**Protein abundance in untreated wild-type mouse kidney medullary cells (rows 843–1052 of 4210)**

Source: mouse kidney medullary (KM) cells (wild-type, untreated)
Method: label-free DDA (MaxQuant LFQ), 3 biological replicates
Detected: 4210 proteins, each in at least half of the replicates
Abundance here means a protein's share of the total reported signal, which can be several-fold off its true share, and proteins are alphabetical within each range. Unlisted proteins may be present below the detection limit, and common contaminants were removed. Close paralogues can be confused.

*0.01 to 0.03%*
gene,accession,name
Acad9,Q8JZN5,"Complex I assembly factor ACAD9, mitochondrial"
Acot7,Q91V12,Cytosolic acyl coenzyme A thioester hydrolase
Acox1,Q9R0H0,Peroxisomal acyl-coenzyme A oxidase 1
Acox2,Q9QXD1,Peroxisomal acyl-coenzyme A oxidase 2
Acsl4,Q9QUJ7,Long-chain-fatty-acid--CoA ligase 4
Actb,P60710,"Actin, cytoplasmic 1"
Adnp,Q9Z103,Activity-dependent neuroprotector homeobox protein
Adsl,P54822,Adenylosuccinate lyase
Akap8,Q9DBR0,A-kinase anchor protein 8
Akap9,E9QQ10,A kinase anchor protein 9
Aldh1l2,Q8K009,Mitochondrial 10-formyltetrahydrofolate dehydrogenase
Anxa11,P97384,Annexin A11
Arglu1,Q3UL36,Arginine and glutamate-rich protein 1
Atad1,Q9D5T0,Outer mitochondrial transmembrane helix translocase
Atl3,Q91YH5,Atlastin-3
Atxn2l,Q7TQH0,Ataxin-2-like protein
Bag6,Q9Z1R2,Large proline-rich protein BAG6
Bcam,Q9R069,Basal cell adhesion molecule
Capza1,P47753,F-actin-capping protein subunit alpha-1
Cast,P51125,Calpastatin
Cavin1,O54724,Caveolae-associated protein 1
Ccar1,Q8CH18,Cell division cycle and apoptosis regulator protein 1
Cdc42,P60766,Cell division control protein 42 homolog
Cltb,Q6IRU5,Clathrin light chain B
Cndp2,Q9D1A2,Cytosolic non-specific dipeptidase
Cnn2,Q08093,Calponin-2
Cops4,O88544,COP9 signalosome complex subunit 4
Cox6c,Q9CPQ1,Cytochrome c oxidase subunit 6C
Cpsf2,O35218,Cleavage and polyadenylation specificity factor subunit 2
Cstf2,Q8BIQ5,Cleavage stimulation factor subunit 2
Ctbp2,Q91YZ2,C-terminal-binding protein 2
Ctnnbl1,Q9CWL8,Beta-catenin-like protein 1
Ctsa,P16675,Lysosomal protective protein
Ctsl,P06797,Procathepsin L
Cyc1,Q9D0M3,"Cytochrome c1, heme protein, mitochondrial"
Cycs,P62897,"Cytochrome c, somatic"
Dbnl,Q62418,Drebrin-like protein
Dctn1,O08788,Dynactin subunit 1
Dctn2,Q99KJ8,Dynactin subunit 2
Ddx18,Q8K363,ATP-dependent RNA helicase DDX18
Ddx19a,Q61655,ATP-dependent RNA helicase DDX19A
Ddx23,D3Z0M9,Probable ATP-dependent RNA helicase DDX23
Dhrs1,Q99L04,Dehydrogenase/reductase SDR family member 1
Dlst,Q9D2G2,"Dihydrolipoyllysine-residue succinyltransferase component of 2-oxoglutarate dehydrogenase complex, mitochondrial"
Dnajc13,G3X922,DnaJ heat shock protein family (Hsp40) member C13
Dnm2,P39054,Dynamin-2
Dnmt1,P13864,DNA (cytosine-5)-methyltransferase 1
Dpy30,Q99LT0,Protein dpy-30 homolog
Dut,Q9CQ43,Deoxyuridine 5'-triphosphate nucleotidohydrolase
Ebna1bp2,Q9D903,Probable rRNA-processing protein EBP2
Edc4,Q3UJB9,Enhancer of mRNA-decapping protein 4
Eea1,Q8BL66,Early endosome antigen 1
Egfr,Q01279,Epidermal growth factor receptor
Ehd1,Q9WVK4,EH domain-containing protein 1
Eif2a,Q8BJW6,Eukaryotic translation initiation factor 2A
Eif4e,P63073,Eukaryotic translation initiation factor 4E
Eloc,P83940,Elongin-C
Emc8,O70378,ER membrane protein complex subunit 8
Eps8l2,Q99K30,Epidermal growth factor receptor kinase substrate 8-like protein 2
Erp44,Q9D1Q6,Endoplasmic reticulum resident protein 44
Etfdh,Q921G7,"Electron transfer flavoprotein-ubiquinone oxidoreductase, mitochondrial"
Ewsr1,Q61545,RNA-binding protein EWS
Farsa,Q8C0C7,Phenylalanine--tRNA ligase alpha subunit
Fip1l1,D3Z3F1,Pre-mRNA 3'-end-processing factor FIP1
Fkbp1a,P26883,Peptidyl-prolyl cis-trans isomerase FKBP1A
Fkbp3,Q62446,Peptidyl-prolyl cis-trans isomerase FKBP3
Ftsj3,Q9DBE9,pre-rRNA 2'-O-ribose RNA methyltransferase FTSJ3
Gatad2b,Q8VHR5,Transcriptional repressor p66-beta
Glrx3,Q9CQM9,Glutaredoxin-3
Gnb1,P62874,Guanine nucleotide-binding protein G(I)/G(S)/G(T) subunit beta-1
Golga2,Q921M4,Golgin subfamily A member 2
Gorasp2,Q99JX3,Golgi reassembly-stacking protein 2
Gtf2i,Q9ESZ8,General transcription factor II-I
Gtpbp4,Q99ME9,GTP-binding protein 4
H1-1,P43275,Histone H1.1
H1-2,P15864,Histone H1.2
Hdgfl2,Q3UMU9,Hepatoma-derived growth factor-related protein 2
Hmga1,P17095,High mobility group protein HMG-I/HMG-Y
Hmga2,Q6NSP9,High mobility group AT-hook 2
Hmgcs1,Q8JZK9,"Hydroxymethylglutaryl-CoA synthase, cytoplasmic"
Hmgn1,P18608,Non-histone chromosomal protein HMG-14
Hnrnpul1,Q8VDM6,Heterogeneous nuclear ribonucleoprotein U-like protein 1
Hsd17b12,O70503,Very-long-chain 3-oxoacyl-CoA reductase
Hspg2,E9PZ16,Basement membrane-specific heparan sulfate proteoglycan core protein
Igfbp7,Q61581,Insulin-like growth factor-binding protein 7
Lamb1,P02469,Laminin subunit beta-1
Larp4,Q8BWW4,La-related protein 4
Letm1,Q9Z2I0,Mitochondrial proton/calcium exchanger protein
Lig1,P37913,DNA ligase 1
Lpp,Q8BFW7,Lipoma-preferred partner homolog
Luc7l3,Q5SUF2,Luc7-like protein 3
Map4,P27546,Microtubule-associated protein 4
Mki67,E9PVX6,Proliferation marker protein Ki-67
Mta2,Q9R190,Metastasis-associated protein MTA2
Mthfd1,Q922D8,"C-1-tetrahydrofolate synthase, cytoplasmic"
Mydgf,Q9CPT4,Myeloid-derived growth factor
Myl1/Myl3,P05977,"Myosin light chain 1/3, skeletal muscle isoform"
Nap1l4,Q78ZA7,Nucleosome assembly protein 1-like 4
Napa,Q9DB05,Alpha-soluble NSF attachment protein
Ndrg1,Q62433,Protein NDRG1
Ndufa8,Q9DCJ5,NADH dehydrogenase [ubiquinone] 1 alpha subcomplex subunit 8
Ndufs1,Q91VD9,"NADH-ubiquinone oxidoreductase 75 kDa subunit, mitochondrial"
Niban2,Q8R1F1,Protein Niban 2
Nifk,Q91VE6,MKI67 FHA domain-interacting nucleolar phosphoprotein
Nip7,Q9CXK8,60S ribosome subunit biogenesis protein NIP7 homolog
Nipsnap1,O55125,Protein NipSnap homolog 1
Nol11,Q8BJW5,Nucleolar protein 11
Nomo1,Q6GQT9,BOS complex subunit NOMO1
Nop10,Q9CQS2,H/ACA ribonucleoprotein complex subunit 3
Npepps,Q11011,Puromycin-sensitive aminopeptidase
Npm3,Q9CPP0,Nucleoplasmin-3
Nup107,Q8BH74,Nuclear pore complex protein Nup107
Nup160,Q9Z0W3,Nuclear pore complex protein Nup160
Nup214,Q80U93,Nuclear pore complex protein Nup214
Nup50,Q9JIH2,Nuclear pore complex protein Nup50
Nxf1,Q99JX7,Nuclear RNA export factor 1
Osbp,Q3B7Z2,Oxysterol-binding protein 1
P4ha1,Q60715,Prolyl 4-hydroxylase subunit alpha-1
Pak2,Q8CIN4,Serine/threonine-protein kinase PAK 2
Pawr,Q925B0,PRKC apoptosis WT1 regulator protein
Pdcd5,P56812,Programmed cell death protein 5
Pes1,Q9EQ61,Pescadillo homolog
Pfas,Q5SUR0,Phosphoribosylformylglycinamidine synthase
Picalm,Q7M6Y3,Phosphatidylinositol-binding clathrin assembly protein
Plaa,P27612,Phospholipase A-2-activating protein
Plau,P06869,Urokinase-type plasminogen activator
Polr2e,Q80UW8,"DNA-directed RNA polymerases I, II, and III subunit RPABC1"
Ppa1,Q9D819,Inorganic pyrophosphatase
Ppp1cb,P62141,Serine/threonine-protein phosphatase PP1-beta catalytic subunit
Ppp3ca,P63328,Protein phosphatase 3 catalytic subunit alpha
Prep,Q9QUR6,Prolyl endopeptidase
Prkar2a,P12367,cAMP-dependent protein kinase type II-alpha regulatory subunit
Prpf31,Q8CCF0,U4/U6 small nuclear ribonucleoprotein Prp31
Prpf4,Q9DAW6,U4/U6 small nuclear ribonucleoprotein Prp4
Prrc2c,Q3TLH4,Protein PRRC2C
Prxl2a,Q9CYH2,Peroxiredoxin-like 2A
Psmb4,P99026,Proteasome subunit beta type-4
Psmd14,O35593,26S proteasome non-ATPase regulatory subunit 14
Psmd8,Q9CX56,26S proteasome non-ATPase regulatory subunit 8
Psme3,P61290,Proteasome activator complex subunit 3
Pspc1,Q8R326,Paraspeckle component 1
Psph,Q99LS3,Phosphoserine phosphatase
Purb,O35295,Transcriptional regulator protein Pur-beta
Pwp2,Q8BU03,Periodic tryptophan protein 2 homolog
Pygb,Q8CI94,"Glycogen phosphorylase, brain form"
Qki,Q9QYS9,KH domain-containing RNA-binding protein QKI
Rab11fip5,Q8R361,Rab11 family-interacting protein 5
Rai14,Q9EP71,Ankycorbin
Ranbp3,Q9CT10,Ran-binding protein 3
Raver1,Q9CW46,Ribonucleoprotein PTB-binding 1
Rbm47,Q91WT8,RNA-binding protein 47
Rbm8a,Q9CWZ3,RNA-binding protein 8A
Rbpj,P31266,Recombining binding protein suppressor of hairless
Rcc1,Q8VE37,Regulator of chromosome condensation
Rnmt,Q9D0L8,mRNA cap guanine-N(7) methyltransferase
Rpa1,Q8VEE4,Replication protein A 70 kDa DNA-binding subunit
Rpl39,P62892,Large ribosomal subunit protein eL39
Rrm1,P07742,Ribonucleoside-diphosphate reductase large subunit
Sacs,Q9JLC8,Sacsin
Sart1,Q9Z315,U4/U6.U5 tri-snRNP-associated protein 1
Sec13,Q9D1M0,Protein SEC13 homolog
Sf3a2,Q62203,Splicing factor 3A subunit 2
Sf3b5,Q923D4,Splicing factor 3B subunit 5
Sfxn1,Q99JR1,Sideroflexin-1
Skp1,Q9WTX5,S-phase kinase-associated protein 1
Slc25a24,Q8BMD8,Mitochondrial adenyl nucleotide antiporter SLC25A24
Slc25a4,P48962,ADP/ATP translocase 1
Smarcc2,Q6PDG5,SWI/SNF complex subunit SMARCC2
Snrpc,Q62241,U1 small nuclear ribonucleoprotein C
Snrpe,P62305,Small nuclear ribonucleoprotein E
Snx2,Q9CWK8,Sorting nexin-2
Snx5,Q9D8U8,Sorting nexin-5
Sorbs2,Q3UTJ2,Sorbin and SH3 domain-containing protein 2
Srp68,Q8BMA6,Signal recognition particle subunit SRP68
Srpk1,O70551,SRSF protein kinase 1
Srsf5,O35326,Serine/arginine-rich splicing factor 5
Stoml2,Q99JB2,"Stomatin-like protein 2, mitochondrial"
Stub1,Q9WUD1,E3 ubiquitin-protein ligase CHIP
Sucla2,Q9Z2I9,"Succinate--CoA ligase [ADP-forming] subunit beta, mitochondrial"
Supt6h,Q62383,Transcription elongation factor SPT6
Tcea1,P10711,Transcription elongation factor A protein 1
Tes,Q921W7,Testin
Timm44,O35857,Mitochondrial import inner membrane translocase subunit TIM44
Timm9,Q9WV98,Mitochondrial import inner membrane translocase subunit Tim9
Tomm70,Q9CZW5,Mitochondrial import receptor subunit TOM70
Top2a,Q01320,DNA topoisomerase 2-alpha
Tpd52l2,Q9CYZ2,Tumor protein D54
Tra2a,E9QP00,Transformer-2 protein homolog alpha
Tubb6,Q922F4,Tubulin beta-6 chain
Twf1,Q91YR1,Twinfilin-1
Ube2n,P61089,Ubiquitin-conjugating enzyme E2 N
Ube2v1,Q9CZY3,Ubiquitin-conjugating enzyme E2 variant 1
Ubtf,A2AWT6,Nucleolar transcription factor 1
Uchl5,Q9WUP7,Ubiquitin carboxyl-terminal hydrolase isozyme L5
Uqcrq,Q9CQ69,Cytochrome b-c1 complex subunit 8
Usp14,Q9JMA1,Ubiquitin carboxyl-terminal hydrolase 14
Usp5,P56399,Ubiquitin carboxyl-terminal hydrolase 5
Usp9x,P70398,Ubiquitin carboxyl-terminal hydrolase 9X
Utp4,Q8R2N2,U3 small nucleolar RNA-associated protein 4 homolog
Utrn,E9Q6R7,Utrophin
Vps29,Q9QZ88,Vacuolar protein sorting-associated protein 29
Wars1,P32921,"Tryptophan--tRNA ligase, cytoplasmic"
Wdr3,Q8BHB4,WD repeat-containing protein 3
Wdr74,Q8VCG3,WD repeat-containing protein 74
Wdr75,Q3U821,WD repeat-containing protein 75
Wdr82,Q8BFQ4,WD repeat-containing protein 82
Xab2,Q9DCD2,Pre-mRNA-splicing factor SYF1
Xpo5,Q924C1,Exportin-5
Yars,A2A7S7,Tyrosine--tRNA ligase
Ythdf3,Q8BYK6,YTH domain-containing family protein 3